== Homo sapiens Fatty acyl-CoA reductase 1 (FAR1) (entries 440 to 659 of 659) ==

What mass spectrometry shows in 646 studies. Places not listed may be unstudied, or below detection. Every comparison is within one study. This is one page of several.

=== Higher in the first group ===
human MCF7 breast cancer cells; tamoxifen-resistant (TAMR) vs parental, both serum-starved and unstimulated: 1.7x (n=3)
human MCF7 breast cancer cells; long-term estrogen-deprived (LTED) cells in their own estrogen-free medium vs parental cells in normal medium: 3x (n=3)
human MCF7 breast cancer cells; tamoxifen-resistant (TAMR) cells with 4-hydroxytamoxifen vs parental cells in normal medium: 3.4x (n=3)
human MCF7 breast cancer cells; long-term estrogen deprivation vs parental regular medium: 4x (n=3)
human MDA-MB-231 breast cancer cells; palbociclib (7 days) vs DMSO, in serum-containing medium: 1.5x (n=2)
human MDA-MB-435 cells; CPYPP (10 µM, 24 h) vs untreated: 3x (n=2)
human mesenchymal stem cells during induced adipogenic differentiation; day 2 vs day 0 of adipogenic induction, no inhibitor: 1.9x (n=3)
human monocyte-derived M1 macrophages (M-CSF differentiated, then LPS and IFN-γ for 2 days); extracellular ORF8 (48 h) vs mock: 2x (n=3)
human MUTZ-3-derived dendritic-like cells; Flex glyphosate formulation (24 h) vs water: 3.3x (n=3)
primary human myotubes differentiated in culture from skeletal muscle myoblasts in serum-free medium; day 10 vs day 1 of differentiation, with IGF1: 1.5x (n=4)
human OPM2 multiple myeloma cells; 3 nM carfilzomib (16 h) vs DMSO: 1.8x (n=3)
human PANC-1 pancreatic cancer cells; PRLX-93936 (500 nM, 10 h) vs DMSO: 1.5x (n=3)
human pancreatic ductal adenocarcinoma cells; JWJ-01-306 (3 days) vs DMSO: 1.7x (n=3)
human pancreatic ductal adenocarcinoma cells; sotorasib plus JWJ-01-306 vs sotorasib alone (5 days): 2.1x (n=3)
human PaTu-8988T pancreatic cancer cells; 5 uM brequinar (24 h) vs DMSO: 1.6x (n=3)
human PC3 prostate cancer cells vs human RWPE-1 benign prostate epithelial cells; PC3 prostate cancer cells vs benign RWPE-1 cells, both in MEM: 2.6x (n=3)
human PC-3 prostate cancer cells; β-boswellic acid (50 µM, 48 h) vs untreated: 2.8x (n=3)
human induced pluripotent stem cell-derived retinal pigment epithelium monolayers; 12 h after enzymatic dissociation vs undissociated monolayer: 1.4x (n=3)
in vitro differentiated human SGBS adipocytes; rosiglitazone vs DMSO (4 days): 1.8x (n=4)
in vitro differentiated human SGBS adipocytes; rosiglitazone vs DMSO (8 days): 2.5x (n=3)
in vitro differentiated human SGBS adipocytes; 10 µM TCBPS vs DMSO (8 days): 1.5x (n=4)
human SH-SY5Y neuroblastoma cells; FT671 vs DMSO, undifferentiated: quantified only in Undiff FT671 (n=3)
human SK-N-BE2 neuroblastoma cells; VZV infection (48 h) vs uninfected: 1.6x (n=12)
human SK-N-BE2 neuroblastoma cells; VZV infection (22 h) vs uninfected: 1.7x (n=4)
human SK-N-BE2 neuroblastoma cells; VZV infection (30 h) vs uninfected: 1.8x (n=4)
PMA-differentiated human THP-1 macrophages stimulated with LPS and IFNγ for 3 h; 2-bromopalmitate vs DMSO vehicle: 1.7x (n=3)
human umbilical vein endothelial cells (HUVEC) cultured under flow or static conditions; laminar shear stress vs static: 2.9x (n=4)
human umbilical vein endothelial cells (HUVEC) cultured under flow or static conditions; oscillatory shear stress vs static: 2.9x (n=4)
human UM-Chor1 chordoma cells expressing Cas9; TBXT-inhibiting DARPin D4 vs control DARPin E3_5, both with non-targeting sgRNA: 1.7x (n=3)
human UM-Chor1 chordoma cells expressing Cas9; TBXT-inhibiting DARPin D4 vs control DARPin E3_5, both with IGFBP3 knockout: 1.6x (n=3)

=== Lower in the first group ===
human A375 melanoma cells; riboflavin-deficient vs 1 µM riboflavin medium, 144 h: 3.9x (n=5)
BRAF-inhibitor-resistant human A375R melanoma cells selected with PLX4032; CR-1-31-B (10 nM, 36 h) vs DMSO: 1.7x (n=4)
human A549 cells; PR8 wild-type influenza A virus infection vs mock: 2x (n=6)
human A549 cells; PR8 virus with NS1 F103/M106 infection vs mock: 3.2x (n=6)
human A549-ACE2 cells; SARS-CoV-2 infection (24 h) vs mock: 1.5x (n=4)
human A549-ACE2 cells; SARS-CoV-2 infection (24 h) vs uninfected: 1.3x (n=2)
human ASC/TERT1 adipose-derived mesenchymal stem cells carrying an empty vector; osteogenic induction for 14 days vs growth medium (day 0), mock control cells: 1.7x (n=3)
human ASC/TERT1 adipose-derived mesenchymal stem cells carrying a control shRNA vector; osteogenic induction for 14 days vs growth medium (day 0), control shRNA cells: 2.3x (n=3)
primary normal human bronchial epithelial cells (NHBE) grown in culture; DZNep vs vehicle, mock-infected: 1.7x (n=6)
primary normal human bronchial epithelial cells (NHBE) grown in culture; SARS-CoV-2 infection vs mock, both vehicle-treated: 1.7x (n=6)
human Calu-3 cells; SARS-CoV-2 infection (24 h) vs mock: 1.7x (n=3)
human cerebral organoids derived from stem cells; day 25 vs day 0 of differentiation: 1.9x (n=4)
human cerebral organoids derived from stem cells; day 43 vs day 0 of differentiation: 2.1x (n=4)
human cerebral organoids derived from stem cells; day 70 vs day 0 of differentiation: 2.4x (n=4)
human cerebral organoids derived from stem cells; day 120 vs day 0 of differentiation: 2.4x (n=4)
10-week cortical organoids differentiated from human induced pluripotent stem cells vs human induced pluripotent stem cells (UCLiOO017-A-1 line); cortical organoids (IDMA medium) vs undifferentiated iPSCs: 4.5x (n=3)
10-week cortical organoids differentiated from human induced pluripotent stem cells vs human induced pluripotent stem cells (UCLiOO017-A-1 line); cortical organoids (BrainPhys medium) vs undifferentiated iPSCs: 3.1x (n=3)
cultured human cancer cells carrying mutant p53 R273H; p62 knockdown vs control shRNA: 1.6x (n=2)
cultured human cancer cells carrying mutant p53 R273H; p53 and p62 double knockdown vs control shRNA: 1.8x (n=2)
cultured human cells (FamC set); Torin vs DMSO: 2x (n=4)
cultured human cells (FamC set); Torin plus CK2 inhibitor vs Torin alone: 1.7x (n=4)
cultured human cells (FamB set); Torin vs DMSO: 1.4x (n=4)
cultured human cells (FamB set); Torin plus CK2 inhibitor vs Torin alone: 1.8x (n=4)
human cultured cells; cysteine vs untreated: 2.9x (n=3)
normal human dermal fibroblasts cultured in vitro; conversion into adipocyte-like cells vs non-converted fibroblasts: 4.9x (n=6)
human neural stem cells differentiated in culture for 14 days vs human neural stem cells in culture; 14 days of differentiation (PBS) vs undifferentiated: 2x (n=3)
embryoid bodies differentiated from human hi12 iPSCs vs human hi12 induced pluripotent stem cells; embryoid bodies vs iPSCs: 1.5x (n=3)
embryoid bodies differentiated from human H9 embryonic stem cells vs human H9 embryonic stem cells; embryoid body differentiation vs undifferentiated stem cells: 1.9x (n=3)
embryoid bodies differentiated from human HS980 embryonic stem cells vs human HS980 embryonic stem cells; embryoid body differentiation vs undifferentiated stem cells: 2.3x (n=3)
FACS-sorted erythroid cells from in vitro differentiation of human CD34+ hematopoietic stem and progenitor cells; polychromatophilic stage vs late basophilic stage: 2x (n=4)
FACS-sorted erythroid cells from in vitro differentiation of human CD34+ hematopoietic stem and progenitor cells; orthochromatic stage vs polychromatophilic stage: 2x (n=4)
human HCT116 cells with auxin-inducible degron-tagged UPF1; auxin-induced UPF1 depletion (24 h) vs DMSO: 2.1x (n=4)
human HCT116 cells; indisulam (24 h) vs DMSO: 1.5x (n=6)
human HEK293 cells; MRPS27 knockout vs wild type: quantified only in wild-type (n=4)
human HEK293 cells; BI03058451 (1 µM, 24 h) vs DMSO: 2x (n=3)
human HEK293 cells; cycloheximide (100 µg/ml, 24 h) vs DMSO: 1.9x (n=3)
human HEK293 cells; CC-885 (1 µM, 24 h) vs DMSO: 1.8x (n=3)
human HEK293 cells; MFN2 knockout vs wild type: 1.9x (n=5)
human HEK293 cells; COX6B1 knockout vs wild type: 3x (n=3)
human HEK293 cells; ATP5F1B knockout vs wild type: 2.8x (n=3)
human HEK293 cells; SDHA knockout vs control: 1.7x (n=3)
human HEK293 wild-type cells; hypoxia (1% O2, 1 week) vs normoxia (21% O2): 5.1x (n=3)
human HEK cells with inducible His-tagged AFG3L2; doxycycline-induced AFG3L2 E408Q vs uninduced (DMSO): 1.8x (n=5)
human HEK cells with inducible His-tagged SPG7; doxycycline-induced SPG7 E409Q vs uninduced (DMSO): 3.8x (n=5)
mitoplasts from human HEK293 cells; ATPAF1, ATPAF2 and FMC1 triple knockout vs wild type: 1.9x (n=2)
human HEK293T cells; chronic heat stress 39 °C for 1 day vs 37 °C, Hsp90α knockout: 2.8x (n=3)
human HEK293T cells; chronic heat stress 39 °C for 4 days vs 37 °C, Hsp90α knockout: 2.8x (n=3)
human HEK293T cells; chronic heat stress 39 °C for 1 day vs 37 °C, Hsp90β knockout: 2.7x (n=3)
human HEK293T cells; chronic heat stress 39 °C for 4 days vs 37 °C, Hsp90β knockout: 3.2x (n=3)
human HEK293T cells; DMAC1 knockout vs wild type: 3.1x (n=3)
human HEK293T cells; NDUFB10 knockout vs wild type: 1.8x (n=3)
human HEK293T cells; TIMMDC1 knockout vs wild type: 1.6x (n=3)
human HFFF-TERT telomerase-immortalised foreskin fibroblasts; MVA infection (18 h) vs mock-infected: 1.7x (n=2)
human HT-1080 cells; PSTK knockout vs wild type, both treated with BSO: 1.8x (n=5)
human HT29 colorectal cancer cells; PHD2 and GSTP1 double knockout vs control: 2.5x (n=3)
human HT-29 colorectal adenocarcinoma cells; 25 µM mitragynine (24 h) vs DMSO vehicle: 1.9x (n=5)
proliferative early-passage human IMR90 lung fibroblasts; Inflachromene (5 days) vs untreated: 1.7x (n=3)
proliferative early-passage human IMR90 lung fibroblasts; DMAG-17 (3 days) vs untreated: 1.8x (n=3)
proliferative early-passage human IMR90 lung fibroblasts; hydrogen peroxide (2 h, lysed 24 h later) vs untreated: 1.7x (n=3)
induced hepatocytes differentiated from human iPSCs in culture vs human induced pluripotent stem cells; induced hepatocytes vs iPSCs, both control: 3.7x (n=5)
H9 human embryonic stem cells differentiating into induced neurons by NGN2 induction; day 4 vs day 0 of neuronal differentiation: 4.9x (n=2)
H9 human embryonic stem cells differentiating into induced neurons by NGN2 induction; day 6 vs day 0 of neuronal differentiation: 6.2x (n=2)
H9 human embryonic stem cells differentiating into induced neurons by NGN2 induction; day 8 vs day 0 of neuronal differentiation: 4.4x (n=2)
H9 human embryonic stem cells differentiating into induced neurons by NGN2 induction; day 10 vs day 0 of neuronal differentiation: 4.5x (n=2)
H9 human embryonic stem cells differentiating into induced neurons by NGN2 induction; day 12 vs day 0 of neuronal differentiation: 5.8x (n=2)
human iPSC-derived NGN2-induced glial-free excitatory neurons (igNeurons) differentiated from iPSCs; 9 days of differentiation vs undifferentiated iPSCs: 9.7x (n=3)
human iPSC-derived NGN2-induced glial-free excitatory neurons (igNeurons) differentiated from iPSCs; day 40 neurons vs undifferentiated iPSCs: 4.8x (n=3)
human iPSC-derived cells carrying doxycycline-inducible NGN2, cultured feeder-free; day 7 of neuronal induction vs undifferentiated iPSCs: 4.6x (n=3)
human iPSC-derived cells carrying doxycycline-inducible NGN2, cultured feeder-free; day 14 of neuronal induction vs undifferentiated iPSCs: 4.7x (n=3)
decellularized extracellular matrix deposited by iPSC-derived cardiac fibroblasts; pro-fibrotic conditions (no bFGF, higher seeding density) vs control (bFGF): 2.7x (n=3)
human iPSC-derived cardiomyocytes; day 60 vs day 5 of maturation, wild type: quantified only in WT day 5 (n=3)
human iPSC-derived endothelial cells vs human induced pluripotent stem cells; iPSC-derived endothelial cells (day 21) vs undifferentiated iPSCs: 3.4x (n=3)
human induced pluripotent stem cells differentiated into keratinocytes in culture; day 17 of differentiation vs day 0: 1.5x (n=5)
human KOLF2.1J iPSCs differentiated into neurons in culture; day 3 of neuronal differentiation vs undifferentiated iPSCs: 1.5x (n=5)
human KOLF2.1J iPSCs differentiated into neurons in culture; day 7 of neuronal differentiation vs undifferentiated iPSCs: 3.8x (n=5)
human KOLF2.1J iPSCs differentiated into neurons in culture; day 10 of neuronal differentiation vs undifferentiated iPSCs: 4.2x (n=5)
human KOLF2.1J iPSCs differentiated into neurons in culture; day 14 of neuronal differentiation vs undifferentiated iPSCs: 5.4x (n=5); this study has 2 more such comparisons
human jejunal enteroids derived from adult stem cells; basal-out suspension culture vs Matrigel culture, both in differentiation medium for 6 days: 5x (n=4)
human jejunal enteroids derived from adult stem cells; apical-out suspension culture vs Matrigel culture, both in differentiation medium for 6 days: 17x (n=4)
human JeKo-1 mantle cell lymphoma cells with CRISPR activation; CTL019 CAR-T cells (3 days) vs no CAR-T cells, non-targeting control: 4.3x (n=3)
human K029A melanoma cells; chronic BRAF-inhibitor resistant vs parental, both DMSO-treated: 2.7x (n=3)
human K562 cells with SNORD98 gene inactivated; PMA vs untreated, in SNORD98-inactivated cells: quantified only in SNORD98 KO untreated (n=4)
human K562 cells with SNORD91A gene inactivated; PMA vs untreated, in SNORD91A-inactivated cells: quantified only in SNORD91A KO untreated (n=4)
human K562 cells stably transduced with a lentiviral vector; LIN28A overexpression vs empty vector: 1.4x (n=3)
immortalized human KM155C25 skeletal muscle satellite cells; differentiation day 1 (24 h) vs proliferating myoblasts (day -1): 1.6x (n=3)
human LUHMES cells differentiated towards neurons in culture; day 15 of differentiation vs day 0, wild type: 3.1x (n=3)
membrane proteins from human lung adenocarcinoma cell lines; CL1-5 cell line vs CL1-0 cell line: 2.5x (n=3)
human MCF10A cells; TGF-β1 (10 days) vs untreated: 1.6x (n=2)
human MDA-MB-231 breast cancer cells; CD44 siRNA knockdown vs control: 1.3x (n=3)
human MDA-MB-231 triple-negative breast cancer cells; TR-57 (150 nM, 48 h) vs DMSO vehicle: 2.4x (n=11)
human MKL-1 Merkel cell carcinoma cells; TA shRNA knockdown vs wild type (10 days): 1.9x (n=3)
human MM.1S multiple myeloma cells; YKL-06-102 (24 h) vs DMSO: 1.3x (n=2)
human MM1.S multiple myeloma cells; dexamethasone vs solvent control: 1.7x (n=4)
human MO3.13 oligodendroglial cell line; PMA vs untreated: 2.2x (n=3)
human MOLM-14 acute myeloid leukemia cells; 100 nM crenolanib vs DMSO control: 1.5x (n=3)
human MOLM-14 acute myeloid leukemia cells; crenolanib plus HPI-1 combination vs DMSO control: 1.8x (n=3)
3D neural stem cell spheroids derived from human SBAD2 iPSCs by neural induction vs human SBAD2 induced pluripotent stem cells; day 21 neural stem cells vs day 0 iPSCs: quantified only in hiPSC D0 (n=5)
hSYN1::dTomato-positive cells FACS-sorted from telencephalic organoids grown from human H9 dual reporter stem cells; day 120 vs day 40 in hSYN1::dTomato+ neurons: 1.4x (n=3)
human P12-ICHIKAWA T-cell acute lymphoblastic leukemia cells; triciribine (24 h) vs DMSO (24 h): 1.3x (n=4)
human PaTu-8902 pancreatic cancer cells; 500 nM brequinar (7 days) vs DMSO: 2.4x (n=3)
human PaTu-8902 pancreatic cancer cells; 5 uM brequinar (7 days) vs DMSO: 4.8x (n=3)
human PC-3 prostate cancer cells; long-term zinc treatment vs untreated: 2.3x (n=3)
human PC3 cells; compound T (48 h) vs DMSO: 1.8x (n=3)
human ReNcell neural stem cells differentiated into neurons; day 3 vs day 0 of neuronal induction, 2D culture: 2.3x (n=2)
human ReNcell neural stem cells differentiated into neurons; day 8 vs day 0 of neuronal induction, 2D culture: 2.6x (n=2)
human ReNcell neural stem cells differentiated into neurons; day 18 vs day 0 of neuronal induction, 2D culture: 2.4x (n=2)
human ReNcell neural stem cells differentiated into neurons; day 3 vs day 0 of neuronal induction, 3D culture: 1.9x (n=2); this study has 2 more such comparisons
human RPE1 cells arrested in G1 with palbociclib; palbociclib 6 days vs 2 days: 1.8x (n=3)
human SH-SY5Y neuroblastoma cells; differentiated vs undifferentiated, wild type: 1.6x (n=3)
human SH-SY5Y neuroblastoma cells; retinoic acid then retinoic acid plus TPA in 10% FBS for 6 days vs undifferentiated: 3x (n=3)
human SH-SY5Y neuroblastoma cells; retinoic acid then retinoic acid plus TPA in 3% FBS for 6 days vs undifferentiated: 2.7x (n=3)
human SK-HEP-1 hepatocellular carcinoma cells; 3D culture vs 2D culture: 2x (n=4)
human pluripotent stem cells differentiating into cerebral organoids; 4 days vs 0 min of differentiation: 1.4x (n=4)
human pluripotent stem cells differentiating into cerebral organoids; 8 days vs 0 min of differentiation: 1.6x (n=4)
human SW1222 colorectal cancer cells; hypoxia vs normoxia, both at pH 6.4: 2.6x (n=3)
human SW1222 colorectal cancer cells; acidic pH 6.4 vs pH 7.4, both in hypoxia: 3.3x (n=3)
human SW620 colorectal adenocarcinoma cells; Pladienolide B (1.5 nM, 48 h) vs untreated: 1.4x (n=3)
PMA-differentiated human THP-1 macrophages vs human THP-1 cells; PMA-differentiated M0 macrophages vs undifferentiated THP-1 monocytes: 3.9x (n=3)
human U1 promonocytic cells latently infected with HIV-1; DON vs untreated: 1.5x (n=3)
human U251 glioblastoma cells under continuous temozolomide treatment; temozolomide for 3 days vs untreated: 2.1x (n=5)
human U251 glioblastoma cells under continuous temozolomide treatment; temozolomide for 6 days vs untreated: 3.5x (n=5)
human U251 glioblastoma cells under continuous temozolomide treatment; temozolomide for 10 days vs untreated: 2.6x (n=5)
human U251 glioblastoma cells under continuous temozolomide treatment; temozolomide for 13 days vs untreated: 2.5x (n=5)
human U251 glioblastoma cells under continuous temozolomide treatment; temozolomide for 21 days vs untreated: 1.5x (n=5)
chromatin fraction of human U2OS cells; H2O2 (60 min) vs untreated: 2.1x (n=4)
human U937 promonocytic cells; DON vs untreated: 1.4x (n=3)
human WI-38 fibroblast cells; aging vs control: 2.7x

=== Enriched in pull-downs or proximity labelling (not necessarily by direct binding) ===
anti-FLAG pull-downs from human 293FT cells; FLAG-SPSB1 pull-down vs empty vector pull-down: 2.9x (n=4)
anti-HA pull-downs from human A549 cells constitutively expressing HA-tagged proteins; HA-ATL3 pull-down vs HA tag alone, mock-infected: quantified only in ATL3 mock (n=4)
anti-HA pull-downs from human A549 cells constitutively expressing HA-tagged proteins; HA-ATL3 pull-down vs HA tag alone, dengue virus 2 infected: quantified only in ATL3 DV (n=4)
anti-FLAG pull-downs from human AC16 cardiomyocytes; FLAG-PLIN5 pull-down vs FLAG-β-Gal pull-down: quantified only in PLIN5 wt IP (n=3)
anti-FLAG pull-downs from human AC16 cardiomyocytes; FLAG-PLIN5(Δ461-463) pull-down vs FLAG-β-Gal pull-down: quantified only in PLIN5 Δ461-463 IP (n=3)
anti-FLAG pull-downs from human BT-12 atypical teratoid rhabdoid tumor cells; 3xFLAG-AMBRA1 pull-down vs 3xFLAG alone: 2.6x (n=5)
anti-FLAG pull-downs from human BT-16 atypical teratoid rhabdoid tumor cells; 3xFLAG-AMBRA1 pull-down vs 3xFLAG alone: 2.7x (n=5)
anti-FLAG pull-downs from human BT-16 atypical teratoid rhabdoid tumor cells; 3xFLAG-AMBRA1 pull-down vs 3xFLAG alone, both with pevonedistat: 2.6x (n=5)
anti-FLAG pull-downs from human CHLA-266 atypical teratoid rhabdoid tumor cells; 3xFLAG-AMBRA1 pull-down vs 3xFLAG alone, both with pevonedistat: 2x (n=5)
anti-GFP pull-downs from human ERCC1-deficient cells expressing GFP constructs; GFP-ERCC1 R156W pull-down vs GFP alone, untreated: 18x (n=4)
anti-GFP pull-downs from human ERCC1-deficient cells expressing GFP constructs; GFP-ERCC1 R156W pull-down vs GFP alone, after UV: 14x (n=4)
neutravidin pull-downs of clicked probe-labeled proteins from human epithelial cancer cells; x-alk-IAA probe with UV vs DMSO vehicle: quantified only in x-alk-IAA UV (n=4)
neutravidin pull-downs of clicked probe-labeled proteins from human epithelial cancer cells; x-alk-IAA probe with UV vs without UV: quantified only in x-alk-IAA UV (n=4)
streptavidin pull-downs of BioID-labelled proteins from human Flp-In T-REx 293 cells; PIH1D1 BioID vs EGFP BioID, starvation: quantified only in PIH1D1 starved (n=3)
streptavidin pull-downs of BioID-labelled proteins from human Flp-In T-REx 293 cells; RPAP3 BioID vs EGFP BioID, starvation: quantified only in RPAP3 starved (n=3)
streptavidin pull-downs of BioID-labelled proteins from human Flp-In T-REx 293 cells; UXT BioID vs EGFP BioID, starvation: quantified only in UXT starved (n=3)
Sec61b pull-downs from human HEK293 cells; wild-type Sec61b pull-down vs control pull-down: quantified only in Sec61b WT (n=2)
Sec61b pull-downs from human HEK293 cells; wild-type Sec61b pull-down with ER stress-inducing drug vs control pull-down: quantified only in Sec61b WT + drug (n=2)
anti-HA immunoprecipitates from human HEK293 cells stably expressing GFP or HA-tagged mouse iRhom2; wild-type iRhom2-3xHA pull-down vs GFP control: quantified only in wild-type iRhom2 (n=3)
anti-FLAG pull-downs from human Flp-In T-REx HEK293 cells inducibly expressing V5-FLAG-tagged GCase or empty vector; wild-type GCase pull-down vs empty vector control: 8.2x (n=2)
anti-FLAG pull-downs from human Flp-In T-REx HEK293 cells inducibly expressing V5-FLAG-tagged GCase or empty vector; E326K GCase pull-down vs empty vector control: 8.5x (n=2)
anti-FLAG pull-downs from human Flp-In T-REx HEK293 cells inducibly expressing V5-FLAG-tagged GCase or empty vector; L444P GCase pull-down vs empty vector control: 6.5x (n=2)
immunoprecipitates from human HEK293 cells expressing mouse FAME; FAME immunoprecipitation vs negative control immunoprecipitation: 3x (n=6)
anti-GFP pull-downs from human HEK293 cells infected with ASFV; GFP-MGF360-21R pull-down vs GFP alone: quantified only in MGF360-21R (n=3)
anti-FLAG pull-downs from human HEK-293 cells; MAGOH-Δ37 pull-down vs anti-FLAG control: quantified only in MAGOH-Δ37 (n=3)
Halo-tag affinity purifications from transiently transfected human 293T cells; Halo-SAP25 del110-119 pull-down vs Halo alone: quantified only in SAP25 del110-119 (n=3)
anti-GFP BiCAP pull-downs from human HEK293T cells co-expressing V1 and V2 constructs; FAM134B BiCAP pull-down vs control vector pull-down: 3.7x (n=3)
anti-GFP BiCAP pull-downs from human HEK293T cells co-expressing V1 and V2 constructs; FAM134B BiCAP pull-down vs control vector pull-down, both with Torin 1: 5.1x (n=3)
anti-FLAG pull-downs from mitochondria of human HEK293T cells; TOMM22-FLAG pull-down vs empty vector pull-down, both after tBu-PhoX crosslinking: 5.5x (n=5)
human HEK293T cells expressing EMC3-mScarlet epitope-tag constructs; ER-tag anti-HA IP vs control-tag IP: 210x (n=3)
anti-GFP pull-downs from human HEK293T cells transfected with GFP constructs; BBS6-GFP pull-down vs GFP alone: quantified only in BBS6 bait (n=4)
streptavidin pull-downs of biotinylated proteins from human HEK293 T-REx cells expressing miniTurboID-V5; PRICKLE2 miniTurboID vs miniTurboID alone: 2.9x (n=5)
anti-FLAG pull-downs from human HKE3 colon cancer cells; FLAG-BAD pull-down vs empty vector pull-down: 4.1x (n=6)
anti-HA pull-downs from human HT29 colorectal cancer cells with doxycycline-induced transgene; POU5F1B-HA pull-down vs GFP control: 2.3x (n=3)
anti-HA pull-downs from human MCF-10A cells; HA-PEAK3 pull-down vs empty vector pull-down, no EGF: 2.2x (n=3)
anti-HA pull-downs from human MCF-10A cells; HA-PEAK3 pull-down vs empty vector pull-down, both with EGF for 5 min: 2.2x (n=3)
FLAG-GFP tandem affinity purifications from human MCF10A cells; FLAG-GFP PPP2R1A pull-down vs FLAG-GFP alone: quantified only in MCF10A PPP2R1A (n=3)
anti-GFP pull-downs from human MDA-MB-231 breast cancer cells stably expressing GFP or GFP-PRICKLE1; GFP-PRICKLE1 pull-down vs GFP alone: quantified only in GFP-PRICKLE1 (n=2)
human Group 3 medulloblastoma cells; NDP52 IP vs control IP, both irradiated: 2.7x (n=3)
anti-V5 pull-downs from human OVCAR5 ovarian cancer cells; V5-CT45 pull-down vs V5 alone: 2.9x (n=3)
anti-HA pull-downs from human SH-SY5Y cells stably expressing HA-FLAG-tagged proteins; HA-FLAG-CCNF pull-down vs HA-FLAG-TBC1D7 pull-down: 29x (n=3)
streptavidin-type (NeutrAvidin) enrichment of probe-labelled proteins from human SJSA-1 cells; OB-b3 probe vs parent compound OB-b alone: quantified only in probe (n=4)
biotin-neutravidin enrichments of photo-crosslinked, clicked proteins from human SJSA-1 osteosarcoma cells; probe PP-2 vs parent compound without probe: quantified only in probe (n=4)
APEX2 proximity-labelling streptavidin pull-downs from human U2OS Flp-In T-REx cells expressing mitochondria-anchored FRB-FIS1; APEX2-ULK1-K46I vs APEX2 alone, both tethered to mitochondria: 3x (n=3)
streptavidin pull-downs of biotinylated proteins from human U87-MG cells expressing doxycycline-induced MX2 constructs with TurboID; MX2-TurboID fusion vs TurboID released from MX2 (T2A control), both infected with HSV-1: quantified only in MX2 HSV-1 (n=4)
anti-Cav-1 pull-downs from human XG-21 myeloma cells vs anti-IgG isotype control pull-downs from human XG-21 myeloma cells; Cav-1 pull-down vs IgG isotype control pull-down: quantified only in Cav-1 IP (n=5)

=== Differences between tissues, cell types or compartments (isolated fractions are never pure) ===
Homo sapiens A549 cells; late vs early endosomes, infected without amphotericin B: 2.3x lower (n=3)
washed milk fat globules from human breast milk; milk fat globule membrane fraction vs intact milk fat globules: 4.4x higher (n=12)
Homo sapiens CD4+ T cells; membrane/organelle fraction vs cytosol, resting cells: 1.9x higher (n=3)
Homo sapiens; fibroblasts vs embryonic stem cells: 2.3x lower (n=3)
Homo sapiens; foreskin fibroblasts vs H9 embryonic stem cells: 1.5x lower (n=3)
Homo sapiens; foreskin fibroblasts vs HS980 embryonic stem cells: 1.5x lower (n=3)
Homo sapiens HEK293F cells; nuclear fraction vs cytoplasmic fraction: quantified only in cytoplasm input (n=4)
human HEK293T cells expressing cleavable epitope-tagged REEP5; microsomes vs cell lysate: 2.5x higher (n=3)
human HEK293T cells expressing cleavable epitope-tagged SEC61b; microsomes vs cell lysate: 1.7x higher (n=3)
Homo sapiens; HepG2 cells vs PH5CH hepatocytes: 2.2x lower (n=3)
Homo sapiens; HT-29 cells vs iPSCs: 1.8x lower (n=3)
Homo sapiens; HUVECs vs iPSCs: 2.9x lower (n=3)
extracellular vesicles from human MDA-MB-231 breast cancer cells; MoVes vs small EVs: 3.4x higher (n=3)
Homo sapiens; SCC-25 cells vs HSC-6 cells: 2.1x lower (n=3)
Homo sapiens; skull vs pelvis: 1.6x lower (n=15)
Homo sapiens trophectoderm stem cells; extruded nanovesicles vs whole cell lysate: 3x higher (n=5)

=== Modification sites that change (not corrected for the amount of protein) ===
K379 GlyGly(K) remnant of ubiquitin and ISG15 conjugation (Q8WVX9): lipid droplets isolated from oleic acid-treated, Mycobacterium tuberculosis-infected human THP-1 macrophages; ISG15 knockdown vs control: quantified only in Control (n=3)